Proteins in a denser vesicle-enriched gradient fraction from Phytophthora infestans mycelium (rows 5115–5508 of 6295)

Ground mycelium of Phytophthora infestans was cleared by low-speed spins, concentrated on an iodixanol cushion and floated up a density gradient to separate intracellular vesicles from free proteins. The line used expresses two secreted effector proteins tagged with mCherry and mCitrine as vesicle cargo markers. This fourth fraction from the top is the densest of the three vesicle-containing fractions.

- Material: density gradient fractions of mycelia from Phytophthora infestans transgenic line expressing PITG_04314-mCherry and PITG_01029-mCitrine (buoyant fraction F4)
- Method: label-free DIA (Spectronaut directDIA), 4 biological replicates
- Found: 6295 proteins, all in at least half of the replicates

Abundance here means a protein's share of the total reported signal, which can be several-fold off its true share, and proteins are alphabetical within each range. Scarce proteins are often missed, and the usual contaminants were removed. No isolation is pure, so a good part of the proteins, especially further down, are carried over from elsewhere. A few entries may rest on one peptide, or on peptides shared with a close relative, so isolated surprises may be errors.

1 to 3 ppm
- PITG_00171 (conserved hypothetical protein)
- PITG_00287 (formyl-coenzyme A transferase, putative)
- PITG_00366 (secreted RxLR effector peptide protein, putative)
- PITG_00536 (pre-mRNA-splicing factor CWC25-like protein)
- PITG_00750 (Zinc (Zn2)-Iron (Fe2) Permease (ZIP) Family)
- PITG_00972 (mannitol dehydrogenase, putative)
- PITG_00994 (conserved hypothetical protein)
- PITG_01425 (coronin-like protein)
- PITG_01426 (conserved hypothetical protein)
- PITG_01458 (pyruvate dehydrogenase)
- PITG_01681 (conserved hypothetical protein)
- PITG_01746 (HECT E3 ubiquitin ligase, putative)
- PITG_01825 (conserved hypothetical protein)
- PITG_02391 (conserved hypothetical protein)
- PITG_02440 (conserved hypothetical protein)
- PITG_02626 (conserved hypothetical protein)
- PITG_02633 (conserved hypothetical protein)
- PITG_02708 (serine protease, putative)
- PITG_02723 (conserved hypothetical protein)
- PITG_02990 (conserved hypothetical protein)
- PITG_03327 (conserved hypothetical protein)
- PITG_03422 (conserved hypothetical protein)
- PITG_03431 (conserved hypothetical protein)
- PITG_03457 (conserved hypothetical protein)
- PITG_03498 (octanoyltransferase, putative)
- PITG_03613 (conserved hypothetical protein)
- PITG_03766 (conserved hypothetical protein)
- PITG_03864 (myotubularin-like protein)
- PITG_04122 (conserved hypothetical protein)
- PITG_04288 (conserved hypothetical protein)
- PITG_04315 (conserved hypothetical protein)
- PITG_04466 (cystathionine gamma-synthase, putative)
- PITG_04481 (conserved hypothetical protein)
- PITG_04665 (ribose-5-phosphate isomerase)
- PITG_04695 (conserved hypothetical protein)
- PITG_04749 (Crinkler (CRN) family protein)
- PITG_04941 (RNA polymerase II subunit A C-terminal domain phosphatase, putative)
- PITG_05075 (conserved hypothetical protein)
- PITG_05392 (conserved hypothetical protein)
- PITG_05590 (conserved hypothetical protein)
- PITG_06000 (ATP-binding Cassette (ABC) Superfamily)
- PITG_06005 (ATP-binding Cassette (ABC) superfamily)
- PITG_06218 (conserved hypothetical protein)
- PITG_06259 (calcium/calmodulin-dependent protein kinase, putative)
- PITG_06289 (conserved hypothetical protein)
- PITG_06545 (exonuclease 1, putative)
- PITG_06674 (acetyl-CoA acetyltransferase IB)
- PITG_06800 (conserved hypothetical protein)
- PITG_06970 (conserved hypothetical protein)
- PITG_07012 (transmembrane protein, putative)
- PITG_07026 (conserved hypothetical protein)
- PITG_07057 (conserved hypothetical protein)
- PITG_07084 (Major Facilitator Superfamily (MFS))
- PITG_07363 (crinkler (CRN) family protein, putative)
- PITG_07521 (conserved hypothetical protein)
- PITG_07686 (conserved hypothetical protein)
- PITG_07976 (conserved hypothetical protein)
- PITG_08028 (cohesin subunit, putative)
- PITG_08185 (conserved hypothetical protein)
- PITG_08544 (Solute:Sodium Symporter (SSS) Family)
- PITG_08640 (phosphatidylinositol kinase (PIK-G3))
- PITG_08888 (protein kinase, putative)
- PITG_09021 (conserved hypothetical protein)
- PITG_09144 (conserved hypothetical protein)
- PITG_09279 (bZIP transcription factor, putative)
- PITG_09785 (lipase maturation factor 2)
- PITG_09816 (conserved hypothetical protein)
- PITG_09818 (conserved hypothetical protein)
- PITG_09819 (conserved hypothetical protein)
- PITG_09827 (mitotic checkpoint protein, putative)
- PITG_09832 (adhesin protein, putative)
- PITG_09978 (conserved hypothetical protein)
- PITG_10007 (diaminopimelate decarboxylase, putative)
- PITG_10069 (conserved hypothetical protein)
- PITG_10107 (Multidrug/Oligosaccharidyl-lipid/Polysaccharide (MOP) Flippase Superfamily)
- PITG_10265 (conserved hypothetical protein)
- PITG_10325 (conserved hypothetical protein)
- PITG_10675 (protein kinase, putative)
- PITG_10726 (conserved hypothetical protein)
- PITG_10990 (farnesyl pyrophosphate synthetase)
- PITG_11084 (transmembrane protein, putative)
- PITG_11530 (conserved hypothetical protein)
- PITG_11536 (conserved hypothetical protein)
- PITG_11565 (conserved hypothetical protein)
- PITG_11725 (conserved hypothetical protein)
- PITG_11799 (conserved hypothetical protein)
- PITG_11907 (diphthine synthase)
- PITG_12490 (conserved hypothetical protein)
- PITG_12515 (conserved hypothetical protein)
- PITG_12561 (elicitin INF2A-like protein)
- PITG_12566 (hypothetical protein)
- PITG_12612 (Crinkler (CRN) family protein)
- PITG_12996 (conserved hypothetical protein)
- PITG_13020 (inorganic phosphate transporter, putative)
- PITG_13132 (caltractin)
- PITG_13182 (conserved hypothetical protein)
- PITG_13276 (conserved hypothetical protein)
- PITG_13386 (conserved hypothetical protein)
- PITG_13429 (aspartokinase, putative)
- PITG_13664 (conserved hypothetical protein)
- PITG_13719 (DNA excision repair protein ERCC-1)
- PITG_13785 (conserved hypothetical protein)
- PITG_13808 (conserved hypothetical protein)
- PITG_13924 (bifunctional aspartokinase/homoserine dehydrogenase, putative)
- PITG_13970 (conserved hypothetical protein)
- PITG_14057 (alcohol dehydrogenase, putative)
- PITG_14168 (polysaccharide lyase, putative)
- PITG_14171 (Amino Acid-Polyamine-Organocation (APC) Family)
- PITG_14210 (Amino Acid/Auxin Permease (AAAP) Family)
- PITG_14452 (conserved hypothetical protein)
- PITG_14478 (NmrA-like family protein, putative)
- PITG_14585 (conserved hypothetical protein)
- PITG_14594 (ubiquitin-conjugating enzyme E2, putative)
- PITG_14703 (calcium-dependent protein kinase, putative)
- PITG_14716 (conserved hypothetical protein)
- PITG_14992 (protein kinase, putative)
- PITG_15053 (DNA replication licensing factor MCM6, putative)
- PITG_15153 (conserved hypothetical protein)
- PITG_15655 (conserved hypothetical protein)
- PITG_15657 (conserved hypothetical protein)
- PITG_15883 (myotubularin-like protein)
- PITG_15930 (secreted RxLR effector peptide protein, putative)
- PITG_16380 (2',5'-phosphodiesterase, putative)
- PITG_16462 (conserved hypothetical protein)
- PITG_16487 (cell 5A endo-1,4-betaglucanase, putative)
- PITG_16562 (conserved hypothetical protein)
- PITG_16999 (conserved hypothetical protein)
- PITG_17036 (conserved hypothetical protein)
- PITG_17057 (insulin-degrading enzyme-like protein)
- PITG_17170 (peptidyl-tRNA hydrolase, putative)
- PITG_17260 (conserved hypothetical protein)
- PITG_17334 (conserved hypothetical protein)
- PITG_17403 (conserved hypothetical protein)
- PITG_17499 (Chromate Ion Transporter (CHR) Family)
- PITG_17609 (conserved hypothetical protein)
- PITG_17910 (conserved hypothetical protein)
- PITG_18044 (conserved hypothetical protein)
- PITG_18271 (conserved hypothetical protein)
- PITG_18274 (serine protease, putative)
- PITG_18327 (aminotransferase, putative)
- PITG_18329 (conserved hypothetical protein)
- PITG_18376 (conserved hypothetical protein)
- PITG_18384 (conserved hypothetical protein)
- PITG_18497 (Crinkler (CRN) family protein)
- PITG_18584 (conserved hypothetical protein)
- PITG_18642 (conserved hypothetical protein)
- PITG_18732 (Sulfate Permease (SulP) Family)
- PITG_19113 (conserved hypothetical protein)
- PITG_19115 (importin-like protein)
- PITG_19148 (conserved hypothetical protein)
- PITG_19219 (conserved hypothetical protein)
- PITG_19436 (sister chromatid cohesion protein PDS5)
- PITG_19770 (serine protease family S26A, putative)
- PITG_19870 (bax inhibitor-like protein)
- PITG_19949 (ubiquinone/menaquinone biosynthesis methyltransferase ubiE)
- PITG_20158 (conserved hypothetical protein)
- PITG_20306 (transmembrane protein, putative)
- PITG_20893 (conserved hypothetical protein)
- PITG_21214 (hydroxymethylglutaryl-CoA synthase)
- PITG_21351 (conserved hypothetical protein)
- PITG_22265 (12-oxophytodienoate reductase, putative)
- PITG_22555 (conserved hypothetical protein)
- PITG_23273 (Crinkler (CRN) family protein)

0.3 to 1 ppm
- PITG_00121 (sporangia induced predicted protein)
- PITG_00336 (conserved hypothetical protein)
- PITG_00423 (conserved hypothetical protein)
- PITG_00456 (conserved hypothetical protein)
- PITG_00529 (conserved oligomeric Golgi complex subunit 8, putative)
- PITG_00575 (elongator complex protein 1, putative)
- PITG_00577 (conserved hypothetical protein)
- PITG_00578 (metalloprotease family M38, putative)
- PITG_00792 (conserved hypothetical protein)
- PITG_00795 (conserved hypothetical protein)
- PITG_00806 (conserved hypothetical protein)
- PITG_00852 (conserved hypothetical protein)
- PITG_00853 (conserved hypothetical protein)
- PITG_00942 (conserved hypothetical protein)
- PITG_01104 (ubiquitin thioesterase otubain)
- PITG_01183 (conserved hypothetical protein)
- PITG_01296 (D-Tyr-tRNA(Tyr) deacylase)
- PITG_01329 (septum formation protein Maf)
- PITG_01383 (conserved hypothetical protein)
- PITG_01439 (conserved hypothetical protein)
- PITG_01440 (conserved hypothetical protein)
- PITG_01507 (conserved hypothetical protein)
- PITG_01523 (Zinc (Zn2)-Iron (Fe2) Permease (ZIP) Family)
- PITG_01639 (Small Conductance Mechanosensitive Ion Channel (MscS) Family)
- PITG_01722 (conserved hypothetical protein)
- PITG_01784 (conserved hypothetical protein)
- PITG_01792 (conserved hypothetical protein)
- PITG_01884 (Crinkler (CRN) family protein)
- PITG_01898 (conserved hypothetical protein)
- PITG_01938 (glyceraldehyde-3-phosphate dehydrogenase)
- PITG_01951 (conserved hypothetical protein)
- PITG_01981 (conserved hypothetical protein)
- PITG_01996 (transcription factor, putative)
- PITG_02052 (conserved hypothetical protein)
- PITG_02336 (conserved hypothetical protein)
- PITG_02556 (Major Facilitator Superfamily (MFS))
- PITG_02757 (pyruvate kinase)
- PITG_02774 (multiple inositol polyphosphate phosphatase, putative)
- PITG_02814 (conserved hypothetical protein)
- PITG_02888 (conserved hypothetical protein)
- PITG_02924 (conserved hypothetical protein)
- PITG_03074 (diacylglycerol acyltransferase, putative)
- PITG_03076 (ATP-dependent helicase, RECQ family protein)
- PITG_03176 (conserved hypothetical protein)
- PITG_03259 (conserved hypothetical protein)
- PITG_03262 (double stranded RNA binding, putative)
- PITG_03265 (Monovalent Cation:Proton Antiporter-1 (CPA1) Family)
- PITG_03446 (conserved hypothetical protein)
- PITG_03525 (cleavage induced serine protease family S33, putative)
- PITG_03557 (conserved hypothetical protein)
- PITG_03609 (conserved hypothetical protein)
- PITG_03771 (conserved hypothetical protein)
- PITG_03843 (conserved hypothetical protein)
- PITG_03971 (acetyltransferase (GNAT) family, putative)
- PITG_03989 (conserved hypothetical protein)
- PITG_04027 (transmembrane protein, putative)
- PITG_04037 (tRNA uridine 5-carboxymethylaminomethyl modification enzyme gidA)
- PITG_04079 (hypothetical protein)
- PITG_04225 (geranylgeranyl transferase type-2 subunit alpha, putative)
- PITG_04339 (secreted RxLR effector peptide protein, putative)
- PITG_04401 (conserved hypothetical protein)
- PITG_04405 (conserved hypothetical protein)
- PITG_04512 (conserved hypothetical protein)
- PITG_04532 (conserved hypothetical protein)
- PITG_04539 (conserved hypothetical protein)
- PITG_04560 (conserved hypothetical protein)
- PITG_04645 (conserved hypothetical protein)
- PITG_04675 (conserved hypothetical protein)
- PITG_04834 (conserved hypothetical protein)
- PITG_04844 (folate-Biopterin Transporter (FBT) family)
- PITG_04949 (conserved hypothetical protein)
- PITG_04954 (protein kinase)
- PITG_04970 (conserved hypothetical protein)
- PITG_05099 (conserved hypothetical protein)
- PITG_05225 (4-aminobutyrate aminotransferase, mitochondrial precursor)
- PITG_05244 (conserved hypothetical protein)
- PITG_05290 (myosin-like protein)
- PITG_05329 (conserved hypothetical protein)
- PITG_05532 (conserved hypothetical protein)
- PITG_05556 (D-lactate dehydrogenase, putative)
- PITG_05599 (conserved hypothetical protein)
- PITG_05623 (conserved hypothetical protein)
- PITG_05692 (histone-lysine N-methyltransferase, putative)
- PITG_05740 (conserved hypothetical protein)
- PITG_05993 (conserved hypothetical protein)
- PITG_06321 (conserved hypothetical protein)
- PITG_06677 (conserved hypothetical protein)
- PITG_06702 (conserved hypothetical protein)
- PITG_06703 (conserved hypothetical protein)
- PITG_06782 (serine protease family S33, putative)
- PITG_06830 (ubiquitin-conjugating enzyme E2, putative)
- PITG_06887 (myosin-like protein)
- PITG_06985 (conserved hypothetical protein)
- PITG_07134 (ATP-binding Cassette (ABC) Superfamily)
- PITG_07257 (conserved hypothetical protein)
- PITG_07281 (conserved hypothetical protein)
- PITG_07452 (protease inhibitor Epi12)
- PITG_07551 (N(6)-adenine-specific DNA methyltransferase 2, putative)
- PITG_07571 (conserved hypothetical protein)
- PITG_07600 (transmembrane protein, putative)
- PITG_07628 (tubulin-specific chaperone E, putative)
- PITG_07650 (conserved hypothetical protein)
- PITG_07661 (Major Facilitator Superfamily (MFS))
- PITG_07663 (major Facilitator Superfamily (MFS))
- PITG_07826 (hypothetical protein)
- PITG_07913 (conserved hypothetical protein)
- PITG_07924 (Drug/Metabolite Transporter (DMT) Superfamily)
- PITG_08309 (myosin-like protein)
- PITG_08585 (conserved hypothetical protein)
- PITG_08604 (Arsenical Resistance-3 (ACR3) Family)
- PITG_08608 (Amino Acid/Auxin Permease (AAAP) Family)
- PITG_08733 (conserved hypothetical protein)
- PITG_08762 (conserved hypothetical protein)
- PITG_08805 (hypothetical protein)
- PITG_08970 (conserved hypothetical protein)
- PITG_09169 (protease inhibitor EpiC1)
- PITG_09362 (conserved hypothetical protein)
- PITG_09383 (aquaporin, putative)
- PITG_09474 (conserved hypothetical protein)
- PITG_09824 (metalloprotease family M12A, putative)
- PITG_09831 (conserved hypothetical protein)
- PITG_09992 (conserved hypothetical protein)
- PITG_10248 (secreted RxLR effector peptide protein, putative)
- PITG_10272 (conserved hypothetical protein)
- PITG_10388 (myosin-like protein)
- PITG_10396 (secreted RxLR effector peptide protein, putative)
- PITG_10701 (carbohydrate-binding protein, putative)
- PITG_10739 (conserved hypothetical protein)
- PITG_11020 (conserved hypothetical protein)
- PITG_11038 (ATP-dependent helicase, putative)
- PITG_11097 (mannose-1-phosphate guanyltransferase alpha, putative)
- PITG_11107 (conserved hypothetical protein)
- PITG_11187 (malate synthase, putative)
- PITG_11195 (conserved hypothetical protein)
- PITG_11206 (conserved hypothetical protein)
- PITG_11242 (conserved hypothetical protein)
- PITG_11471 (Amino Acid-Polyamine-Organocation (APC) Family)
- PITG_11476 (conserved hypothetical protein)
- PITG_11773 (protein phosphatase 2C, putative)
- PITG_11922 (epoxide hydrolase, putative)
- PITG_11936 (conserved hypothetical protein)
- PITG_12094 (Crinkler (CRN) family protein)
- PITG_12107 (conserved hypothetical protein)
- PITG_12131 (protease inhibitor Epi4)
- PITG_12164 (conserved hypothetical protein)
- PITG_12307 (conserved hypothetical protein)
- PITG_12573 (conserved hypothetical protein)
- PITG_13070 (conserved hypothetical protein)
- PITG_13097 (conserved hypothetical protein)
- PITG_13167 (conserved hypothetical protein)
- PITG_13172 (GPI mannosyltransferase, putative)
- PITG_13188 (conserved hypothetical protein)
- PITG_13402 (cystathionine beta-lyase)
- PITG_13581 (ATP-binding Cassette (ABC) Superfamily)
- PITG_13654 (conserved hypothetical protein)
- PITG_13698 (crinkler (CRN) family protein, putative)
- PITG_13721 (alpha)
- PITG_13747 (Drug/Metabolite Transporter (DMT) Superfamily)
- PITG_13804 (conserved hypothetical protein)
- PITG_13819 (conserved hypothetical protein)
- PITG_13846 (WD repeat protein 39)
- PITG_13915 (conserved hypothetical protein)
- PITG_14001 (mitogen-activated protein kinase, putative)
- PITG_14042 (CRN domain-containing protein-containing protein)
- PITG_14099 (conserved hypothetical protein)
- PITG_14109 (conserved hypothetical protein)
- PITG_14216 (methylthioribose-1-phosphate isomerase, putative)
- PITG_14360 (secreted RxLR effector peptide protein, putative)
- PITG_14390 (conserved hypothetical protein)
- PITG_14636 (COP9 signalosome complex subunit, putative)
- PITG_14643 (conserved hypothetical protein)
- PITG_14885 (DNA-directed RNA polymerase II 19 kDa polypeptide)
- PITG_14893 (conserved hypothetical protein)
- PITG_15496 (acyl-CoA synthetase, putative)
- PITG_15573 (cytochrome b ascorbate-dependent protein, putative)
- PITG_15649 (Mitochondrial Carrier (MC) Family)
- PITG_15746 (SCP-like extracellular protein, putative)
- PITG_15956 (epoxide hydrolase, putative)
- PITG_15981 (conserved hypothetical protein)
- PITG_16066 (conserved hypothetical protein)
- PITG_16084 (conserved hypothetical protein)
- PITG_16162 (Amino Acid/Auxin Permease (AAAP) Family)
- PITG_16169 (carbohydrate-binding protein, putative)
- PITG_16208 (conserved hypothetical protein)
- PITG_16375 (conserved hypothetical protein)
- PITG_16698 (DNA polymerase alpha/epsilon subunit B, putative)
- PITG_16727 (conserved hypothetical protein)
- PITG_16855 (conserved hypothetical protein)
- PITG_17165 (peptidyl-prolyl cis-trans isomerase E)
- PITG_17241 (leucine carboxyl methyltransferase, putative)
- PITG_17286 (ATP-binding Cassette (ABC) Superfamily)
- PITG_17330 (pyridoxal kinase, putative)
- PITG_17347 (conserved hypothetical protein)
- PITG_17496 (glycoside hydrolase, putative)
- PITG_17560 (conserved hypothetical protein)
- PITG_17731 (conserved hypothetical protein)
- PITG_17772 (conserved hypothetical protein)
- PITG_17985 (conserved hypothetical protein)
- PITG_17986 (conserved hypothetical protein)
- PITG_18010 (conserved hypothetical protein)
- PITG_18050 (conserved hypothetical protein)
- PITG_18057 (conserved hypothetical protein)
- PITG_18335 (glycoside hydrolase, putative)
- PITG_18868 (tRNA-dihydrouridine synthase, putative)
- PITG_18960 (conserved hypothetical protein)
- PITG_19056 (Cation Diffusion Facilitator (CDF) Family)
- PITG_19106 (hypothetical protein)
- PITG_19107 (conserved hypothetical protein)
- PITG_19459 (protein kinase)
- PITG_19840 (conserved hypothetical protein)
- PITG_19842 (conserved hypothetical protein)
- PITG_19863 (conserved hypothetical protein)
- PITG_19956 (conserved hypothetical protein)
- PITG_20034 (methyltransferase domain-containing protein, putative)
- PITG_20035 (conserved hypothetical protein)
- PITG_20202 (conserved hypothetical protein)
- PITG_20296 (ATP-dependent Clp protease ATP-binding subunit clpX, putative)
- PITG_20324 (conserved hypothetical protein)
- PITG_20522 (conserved hypothetical protein)
- PITG_20558 (conserved hypothetical protein)
- PITG_20629 (DNA-directed RNA polymerase III subunit RPC8, putative)
- PITG_20675 (conserved hypothetical protein)
- PITG_20742 (conserved hypothetical protein)
- PITG_21170 (conserved hypothetical protein)
- PITG_21183 (conserved hypothetical protein)
- PITG_21328 (hypothetical protein)
- PITG_21727 (conserved hypothetical protein)
- PITG_21806 (fumarylacetoacetase)
- PITG_22016 (conserved hypothetical protein)
- PITG_22625 (conserved hypothetical protein)
- PITG_23176 (26S proteasome non-ATPase regulatory subunit, putative)